eIF3-S6, Eukaryotic translation initiation factor 3 subunit E in Aedes aegypti [Q1HQY6]

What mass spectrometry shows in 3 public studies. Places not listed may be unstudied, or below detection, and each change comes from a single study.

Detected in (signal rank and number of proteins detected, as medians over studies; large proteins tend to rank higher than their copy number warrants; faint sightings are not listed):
  Aag-2 cells (Aedes aegypti with Chikungunya virus)  no. 420 of 1300 (1 study)
  Aag-2 cells  no. 440 of 1400 (1 study)
  midgut  no. 720 of 2900 (1 study)
  testis (Aedes aegypti with Wolbachia pipientis)  no. 650 of 2400 (1 study)
  embryo (Aedes aegypti with Wolbachia pipientis)  no. 600 of 1000 (1 study)